# Glutaredoxin-dependent peroxiredoxin (LOC123078997) in Triticum aestivum

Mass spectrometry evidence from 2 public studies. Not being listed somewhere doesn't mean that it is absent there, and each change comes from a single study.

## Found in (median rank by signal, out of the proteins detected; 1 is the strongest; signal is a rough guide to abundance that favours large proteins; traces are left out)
- leaf: rank 1100 of 4100 (1 study)
- root: rank 3100 of 6100 (1 study)

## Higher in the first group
- leaves of hydroponically grown wheat seedlings (cultivar Leningradskaya 6); drought (20% PEG-6000, 8 days) vs control: 1.5-fold (n=3)